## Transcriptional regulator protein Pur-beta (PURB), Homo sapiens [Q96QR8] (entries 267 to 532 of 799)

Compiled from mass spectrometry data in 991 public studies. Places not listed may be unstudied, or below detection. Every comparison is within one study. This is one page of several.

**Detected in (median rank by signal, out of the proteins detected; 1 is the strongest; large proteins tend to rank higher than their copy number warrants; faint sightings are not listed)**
- iPSC-derived cardiac cells; rank 2400 of 6800 (1 study)
- SK-OV-3 cells; rank 1800 of 3900 (3 studies, 930 to 2000)
- osteoblasts; rank 2400 of 7100 (1 study)
- induced hepatocytes; rank 2200 of 5900 (1 study)
- brain; rank 2000 of 5100 (3 studies, 1400 to 2100)
- thyroid gland; rank 1500 of 2700 (2 studies, 860 to 2100)
- SW1990 cells; rank 2400 of 7000 (1 study)
- H226 cells; rank 1600 of 3100 (1 study)
- NCI-H1650 cells; rank 1700 of 3300 (1 study)
- esophagus; rank 1900 of 4600 (4 studies, 1300 to 4100)
- 3D bone model; rank 1700 of 3300 (1 study)
- OV231 cells; rank 2400 of 7200 (1 study)
- colon submucosa/wall; rank 1600 of 3000 (1 study)
- CD34+ hematopoietic stem/progenitor cells; rank 2400 of 7000 (1 study)
- subcutaneous adipose tissue; rank 2000 of 4800 (2 studies, 1800 to 2200)
- LN-18 cells; rank 1400 of 2300 (1 study)
- lymphoma cell lines; rank 2800 of 9100 (1 study)
- HFFF2 cells (Homo sapiens with Human betaherpesvirus 5); rank 2400 of 6800 (1 study)
- NCI-H1568 cells; rank 2500 of 7200 (1 study)
- right atrial appendage; rank 1800 of 3900 (1 study)
- GSC456 glioblastoma stem cells; rank 2400 of 7000 (1 study)
- cultured breast cell line; rank 2400 of 6900 (1 study)
- bone marrow mesenchymal progenitor cells; rank 1700 of 3500 (1 study)
- WM239A cells; rank 2500 of 7200 (1 study)
- A375 cells; rank 2200 of 5900 (14 studies, middle half 1900 to 2700)
- MDA-MB-231-LM2 cells; rank 2200 of 5600 (1 study)
- ERα-CALUX cells; rank 2000 of 4700 (1 study)
- placenta barrier model; rank 2500 of 7000 (1 study)
- heart; rank 1900 of 4200 (3 studies, 1400 to 2800)
- osteosarcoma cells; rank 2500 of 7100 (1 study)
- temporal cortex; rank 2000 of 4800 (2 studies, 1500 to 2600)
- monocyte-derived macrophages; rank 2200 of 5700 (7 studies, 1000 to 2700)
- KMS-34 cells; rank 2000 of 4700 (1 study)
- MOLT-4 cells; rank 2200 of 5600 (2 studies, 1800 to 2600)
- cardiac endothelial cells; rank 2700 of 8400 (1 study)
- CD4+CCR6+ T cells; rank 2100 of 5000 (1 study)
- PNT1A cells; rank 2200 of 5300 (1 study)
- HMEC-1 cells; rank 1700 of 3300 (1 study)
- MDA-MB-231 cells; rank 2100 of 4800 (32 studies, middle half 1800 to 2400)
- Mast97 cells; rank 2800 of 8700 (1 study)
- CD8+ T cell clones; rank 1600 of 2800 (1 study)
- SK-MEL-239 cells; rank 2000 of 4700 (1 study)
- hTERT-BJ-5ta fibroblasts; rank 1400 of 2300 (1 study)
- gingival fibroblasts (Homo sapiens with Human alphaherpesvirus 1); rank 2100 of 5200 (1 study)
- EBC-1 cells; rank 2100 of 5000 (2 studies, 1800 to 2400)
- pancreatic cancer cells; rank 2500 of 7000 (2 studies, 2200 to 2800)
- SK-N-BE(2) cells; rank 2400 of 6600 (2 studies, 1800 to 3100)
- OE33 cells; rank 2000 of 4600 (2 studies, 1900 to 2200)
- astrocytes; rank 2100 of 4800 (2 studies, 1500 to 2700)
- umbilical cord blood; rank 1400 of 2200 (1 study)
- occipital cortex; rank 1900 of 3800 (1 study)
- LX-2 cells; rank 2600 of 7300 (2 studies, 1800 to 3400)
- Caco-2 cells; rank 2200 of 5200 (3 studies, 1900 to 2200)
- MO3.13 cells; rank 1500 of 2600 (2 studies, 1200 to 1800)
- PSN1 cells; rank 2900 of 8900 (1 study)
- OCI-AML3 cells; rank 2000 of 4300 (1 study)
- circulating osteoprogenitor cells; rank 1600 of 2900 (1 study)
- lung tumor; rank 2100 of 4700 (5 studies, 1900 to 4100)
- NB1 cells; rank 2800 of 8300 (2 studies, 2500 to 3100)
- cultured cancer cells; rank 2800 of 8300 (1 study)
- KM12 cells; rank 2300 of 5500 (2 studies, 1900 to 2600)
- CD4+ T cells; rank 2700 of 7700 (2 studies, 2600 to 2700)
- lung microvascular endothelial cells; rank 2100 of 4600 (1 study)
- blood outgrowth endothelial cells; rank 2800 of 8300 (1 study)
- SCC13 cells; rank 2000 of 4400 (1 study)
- foreskin fibroblasts; rank 2600 of 7200 (1 study)
- dermal fibroblasts; rank 2400 of 5700 (8 studies, middle half 1600 to 2600)
- middle temporal gyrus; rank 1800 of 3200 (1 study)
- left atrium; rank 2300 of 5300 (1 study)
- HFFF2 cells; rank 2600 of 6700 (1 study)
- AsPC-1 cells; rank 2000 of 4000 (3 studies, 1400 to 2700)
- breast tumor; rank 2100 of 4400 (6 studies, 1600 to 2900)
- endothelial colony forming cells; rank 2900 of 8300 (1 study)
- SW620 cells; rank 2600 of 6800 (3 studies, 2400 to 3400)
- aortic endothelial cells; rank 2500 of 6100 (2 studies, 2200 to 2700)
- iPSC-derived neural cells; rank 2900 of 8300 (1 study)
- thyroid; rank 1500 of 2200 (1 study)
- OV81.2 cells; rank 2700 of 7200 (1 study)
- MelJuSo cells; rank 2200 of 5000 (2 studies, 1700 to 2800)
- T-REx-293 cells; rank 2700 of 7100 (2 studies, 2000 to 3300)
- RKO cells; rank 2600 of 6500 (6 studies, 1900 to 3800)
- OMM2.5 cells; rank 1800 of 3400 (1 study)
- MFM223 and MDA-MB-231 cells; rank 2700 of 6900 (1 study)
- A375R cells; rank 2400 of 5600 (1 study)
- paraganglioma; rank 1900 of 3500 (1 study)
- AMO-1 cells; rank 2000 of 3900 (2 studies, 1200 to 2800)
- KCNR cells; rank 3000 of 8700 (1 study)
- NCI-H23 cells; rank 2400 of 5400 (2 studies, 1500 to 3200)
- DU145 cells; rank 2500 of 6200 (2 studies, 1600 to 3400)
- AC16 cells (Homo sapiens with Severe acute respiratory syndrome coronavirus 2); rank 2100 of 4400 (1 study)
- mature monocyte-derived dendritic cells (Homo sapiens with human herpesvirus 1); rank 2000 of 3800 (1 study)
- bronchial epithelial cells; rank 2000 of 3700 (3 studies, 1200 to 2200)
- melanoma tumor; rank 1700 of 2700 (1 study)
- lung endothelial cells; rank 3000 of 8500 (1 study)
- SW480 and SW620 cells; rank 2000 of 3700 (1 study)
- white matter; rank 2700 of 6900 (1 study)
- iPSC-derived cardiomyocytes; rank 2500 of 6100 (6 studies, 1300 to 4100)
- VM-Cub-1 cells; rank 1600 of 2400 (1 study)
- T cells; rank 2200 of 4600 (4 studies, 2100 to 2400)
- kidney; rank 2100 of 4200 (4 studies, 1700 to 3800)
- brain endothelial cells; rank 3000 of 8500 (1 study)
- A549 cells (Homo sapiens with Severe acute respiratory syndrome coronavirus 2); rank 2500 of 6000 (2 studies, 2000 to 3100)
- chronic lymphocytic leukemia cells; rank 2000 of 3800 (3 studies, 2000 to 2900)
- prostate; rank 1600 of 2500 (3 studies, 1200 to 2500)
- LS174T cells; rank 2500 of 6000 (1 study)
- iPSC-derived midbrain progenitor cells; rank 2700 of 6700 (1 study)
- HBLAK cells; rank 1600 of 2400 (1 study)
- WI-38 cells; rank 1600 of 2500 (1 study)
- oral squamous cell carcinoma; rank 2200 of 4600 (1 study)
- endometrium; rank 2100 of 4000 (1 study)
- granulosa cells; rank 2100 of 4000 (4 studies, 1900 to 2700)
- KGN cells; rank 2100 of 4100 (3 studies, 1900 to 2200)
- BxPC-3 cells; rank 1900 of 3400 (2 studies, 1800 to 2000)
- dental pulp stem cells; rank 2200 of 4400 (1 study)
- sensorimotor cortex; rank 1900 of 3200 (1 study)
- HSMM-C3 cells; rank 2100 of 4100 (1 study)
- HT-29 cells; rank 2900 of 7500 (5 studies, 1700 to 4400)
- Caco-2 cells (Homo sapiens with Severe acute respiratory syndrome coronavirus 2); rank 2300 of 5100 (4 studies, 2200 to 2800)
- HSC-6 cells; rank 1900 of 3200 (1 study)
- monocyte-derived mature dendritic cells; rank 2100 of 3900 (1 study)
- iPSC-derived macrophages; rank 2200 of 4500 (4 studies, 1600 to 3300)
- colon organoids; rank 2300 of 4800 (2 studies, 1200 to 3500)
- iPSC-derived microglia; rank 2700 of 6700 (2 studies, 2600 to 2900)
- SupT1 cells; rank 1600 of 2300 (1 study)
- adipocytes; rank 2000 of 3700 (2 studies, 1800 to 2200)
- thymus; rank 1900 of 3100 (1 study)
- mature monocyte-derived dendritic cells; rank 2100 of 3800 (1 study)
- RERF-LC-KJ cells; rank 1900 of 3300 (1 study)
- keratinocytes; rank 2200 of 4200 (3 studies, 1100 to 2500)
- exocrine pancreas; rank 2600 of 5800 (2 studies, 2200 to 2900)
- LP-1 cells; rank 3000 of 8100 (1 study)
- HEK293 cells; rank 2900 of 7100 (29 studies, middle half 2300 to 3400)
- hematopoietic stem cells; rank 2000 of 3500 (1 study)
- bone marrow stromal stem cells; rank 2100 of 3700 (1 study)
- NCI-H660 cells; rank 3300 of 9500 (1 study)
- colorectal tumor; rank 2300 of 4700 (4 studies, 1800 to 4000)
- myospheres; rank 1700 of 2500 (1 study)
- peripheral blood leukemia cells; rank 2600 of 5600 (3 studies, 2200 to 3100)
- HT-1080 cells; rank 2400 of 5000 (5 studies, 1300 to 3800)
- peripheral blood AML blasts; rank 2500 of 5500 (1 study)
- ABC-1 cells; rank 2000 of 3300 (1 study)
- Hs 766T cells; rank 1800 of 2700 (1 study)
- neuroepithelial stem cells; rank 2000 of 3200 (1 study)
- kidney endothelial cells; rank 3200 of 8500 (1 study)
- liver metastasis; rank 2900 of 7000 (1 study)
- olfactory neuroepithelial cells; rank 1900 of 2900 (1 study)
- stem cell-derived cerebral organoids; rank 2600 of 5600 (1 study)
- SK-N-BE(2)-C cells; rank 2400 of 4700 (1 study)
- colorectal cancer organoids; rank 2800 of 6300 (2 studies, 2700 to 2800)
- RH36 cells; rank 2300 of 4300 (1 study)
- NCI-H2030 cells; rank 2600 of 5600 (2 studies, 2100 to 3100)
- pancreatic islets; rank 2400 of 4700 (3 studies, 2100 to 2700)
- MCF10A cells; rank 2800 of 6300 (7 studies, 1900 to 4200)
- UM-UC-3 cells; rank 2500 of 5200 (1 study)
- Huh7 cells (Homo sapiens with MERS coronavirus); rank 2900 of 6900 (1 study)
- neural stem cells; rank 3200 of 8400 (2 studies, 2600 to 3800)
- coronary artery smooth muscle cells; rank 2100 of 3600 (2 studies, 2000 to 2200)
- iPSC-derived podocytes; rank 2000 of 3400 (1 study)
- CD8+ T cells; rank 1900 of 2900 (1 study)
- RPE1 cells; rank 1900 of 3000 (5 studies, 800 to 2700)
- UPMM3 cells; rank 2000 of 3200 (1 study)
- T24 cells; rank 3100 of 7700 (2 studies, 3000 to 3200)
- K562 cells; rank 2900 of 6900 (17 studies, middle half 2400 to 3500)
- lentoid bodies; rank 3300 of 8700 (1 study)
- MEG-01 cells; rank 3000 of 7300 (2 studies, 2000 to 4100)
- intestinal epithelial cell monolayers; rank 2600 of 5500 (1 study)
- monocyte-derived mature dendritic cells (Homo sapiens with Human alphaherpesvirus 2); rank 2200 of 3900 (1 study)
- kidney tubular epithelial cells; rank 3400 of 9200 (1 study)
- skeletal muscle myotubes; rank 2100 of 3600 (1 study)
- HFFF-TERT fibroblasts (Homo sapiens with Vaccinia virus); rank 3000 of 6900 (2 studies, 2400 to 3600)
- colon mucosa; rank 2300 of 4200 (3 studies, 2100 to 2800)
- monocyte-derived mature dendritic cells (Homo sapiens with Human alphaherpesvirus 1); rank 2200 of 3900 (1 study)
- H460 cells; rank 2900 of 6500 (1 study)
- HPAC cells; rank 2800 of 6100 (1 study)
- Jurkat cells; rank 3000 of 6800 (9 studies, middle half 2200 to 3400)
- intrahepatic cholangiocarcinoma cell lines; rank 1900 of 2700 (1 study)
- NT2-D1 cells; rank 2500 of 4800 (1 study)
- femoral artery; rank 2200 of 3600 (1 study)
- frontal cortex; rank 2300 of 3900 (4 studies, 1200 to 2600)
- AML cells; rank 3000 of 6600 (1 study)
- craniopharyngioma; rank 2200 of 3600 (1 study)
- HFFF-TERT fibroblasts; rank 3000 of 6900 (2 studies, 2300 to 3700)
- iPSC-derived cortical neurons; rank 2700 of 5500 (2 studies, 2500 to 2900)
- kidney organoids; rank 2200 of 3800 (2 studies, 2200 to 2300)
- MV4-11 cells; rank 3000 of 7000 (4 studies, 2200 to 4500)
- 1321N1 cells; rank 3800 of 11000 (1 study)
- MAST109 cells; rank 3400 of 8700 (1 study)
- motor cortex; rank 2000 of 3000 (1 study)
- mature monocyte-derived dendritic cells (Homo sapiens with human herpesvirus 2); rank 2300 of 3800 (1 study)
- skin mast cells; rank 2000 of 2900 (1 study)
- LPS141 cells; rank 3000 of 6600 (1 study)
- CHLA-266 cells; rank 1900 of 2700 (1 study)
- UPMD2 cells; rank 2100 of 3200 (1 study)
- embryonic stem cells; rank 3300 of 8100 (4 studies, 2400 to 4800)
- NCI-H838 cells; rank 2100 of 3100 (1 study)
- organotypic epidermis; rank 3000 of 6700 (1 study)
- peripheral blood mononuclear cells; rank 2800 of 5900 (3 studies, 2500 to 3200)
- C-28/I2 cells; rank 2300 of 3800 (1 study)
- dermal lymphatic endothelial cells; rank 2500 of 4600 (1 study)
- intestinal organoid monolayers (Homo sapiens with microbial community); rank 3000 of 6300 (1 study)
- Huh7 cells (Homo sapiens with Severe acute respiratory syndrome coronavirus 2); rank 3300 of 7600 (1 study)
- kidney cortex; rank 2900 of 6200 (1 study)
- HFF-1 cells (Homo sapiens with Monkeypox virus); rank 2100 of 3000 (1 study)
- MM.1S cells; rank 3100 of 6900 (4 studies, 1400 to 5200)
- conventional CD4+ T cells; rank 2000 of 3000 (1 study)
- HFFF-TERT fibroblasts (Homo sapiens with human cytomegalovirus); rank 3200 of 7300 (1 study)
- skeletal muscle; rank 2300 of 3800 (4 studies, 1500 to 3000)
- A549-ACE2 cells (Homo sapiens with Severe acute respiratory syndrome coronavirus 2); rank 2600 of 4800 (1 study)
- SeAx cells; rank 2200 of 3500 (1 study)
- U937 cells; rank 3000 of 6400 (3 studies, 2300 to 3700)
- brain microvascular endothelial cells; rank 2600 of 4900 (5 studies, 2600 to 2900)
- AGS cells; rank 2800 of 5300 (3 studies, 2400 to 3600)
- Flp-In 293 cells; rank 3300 of 7700 (1 study)
- SiHa cells (Homo sapiens with Human papillomavirus type 16); rank 2400 of 3900 (1 study)
- colon goblet cells; rank 3100 of 6800 (1 study)
- OKF6/TERT1 cells; rank 2500 of 4100 (1 study)
- HEK293 Flp-In cells; rank 3500 of 8400 (1 study)
- LM3 cells; rank 2800 of 5300 (1 study)
- Huh7 cells; rank 3300 of 7500 (8 studies, middle half 3100 to 4400)
- bile duct; rank 2600 of 4600 (1 study)
- honeycomb cyst airway; rank 2300 of 3500 (1 study)
- N/TERT-1 keratinocytes; rank 3200 of 6900 (1 study)
- 293T cells; rank 3400 of 7600 (1 study)
- BeWo b30 cells; rank 2200 of 3400 (1 study)
- temporal lobe; rank 2400 of 3800 (1 study)
- KURAMOCHI cells; rank 2800 of 5100 (1 study)
- dermal microvascular endothelial cells; rank 3200 of 6700 (2 studies, 2600 to 3800)
- colon cancer cells; rank 3000 of 6100 (1 study)
- parietal cortex; rank 2400 of 3700 (1 study)
- HepAD38 cells; rank 2600 of 4400 (1 study)
- 293T cells (Homo sapiens with Severe acute respiratory syndrome coronavirus 2); rank 3400 of 7600 (1 study)
- SK-N-BE(2) cells (Homo sapiens with Human alphaherpesvirus 3); rank 2900 of 5600 (1 study)
- brainstem; rank 2500 of 4000 (1 study)
- JeKo-1 cells; rank 2900 of 5500 (1 study)
- neuroblastoma cells; rank 2400 of 3800 (1 study)
- hepatic stellate cells; rank 3200 of 6400 (1 study)
- A549 cells (Homo sapiens with Influenza B virus); rank 2900 of 5300 (1 study)
- pluripotent stem cells; rank 3000 of 5600 (1 study)
- CD34+ bone marrow cells; rank 2500 of 4100 (1 study)
- A549 cells; rank 3400 of 7200 (17 studies, middle half 2700 to 4000)
- liver; rank 2800 of 4900 (10 studies, middle half 2300 to 3200)
- A549 cells (Homo sapiens with Simian adenovirus Y25 with Severe acute respiratory syndrome coronavirus 2); rank 3200 of 6400 (1 study)
- mobilized peripheral blood CD34+ cells; rank 3700 of 8300 (1 study)
- SCaBER cells; rank 2900 of 5400 (1 study)
- HL-60 cells; rank 3000 of 5600 (2 studies, 2300 to 3700)
- K029A cells; rank 3200 of 6300 (1 study)
- SKOV3-IP1 cells; rank 3200 of 6300 (1 study)
- urothelial cells (Homo sapiens with BK polyomavirus); rank 3500 of 7500 (1 study)
- urothelial cells; rank 3500 of 7500 (1 study)
- HMC3 cells; rank 3600 of 8100 (2 studies, 3400 to 3900)
- hepatocytes; rank 2600 of 4100 (3 studies, 2100 to 2800)
- ES-2 cells; rank 2800 of 4800 (1 study)
- enteroids; rank 3200 of 6300 (1 study)
- AML blasts; rank 2900 of 5000 (1 study)
- BT40 cells; rank 2800 of 4600 (1 study)
- NIH:OVCAR-3 cells; rank 2900 of 4900 (1 study)
- bronchoalveolar lavage fluid; rank 2800 of 4600 (1 study)
- vertebra; rank 3100 of 5700 (1 study)
- transplanted colon organoids; rank 2800 of 4700 (1 study)
- A549 cells (Homo sapiens with Influenza A virus); rank 3800 of 8600 (3 studies, 3400 to 4300)
- skull; rank 3000 of 5100 (1 study)
- neural progenitor cells; rank 3500 of 7300 (3 studies, 2000 to 3600)
- skin-derived mast cells; rank 2600 of 4100 (1 study)
- Ramos cells; rank 3400 of 6800 (1 study)
- brain organoids (Homo sapiens with Oropouche virus); rank 3000 of 5200 (1 study)
- HK-2 cells (Homo sapiens with Severe acute respiratory syndrome coronavirus 2); rank 2800 of 4300 (1 study)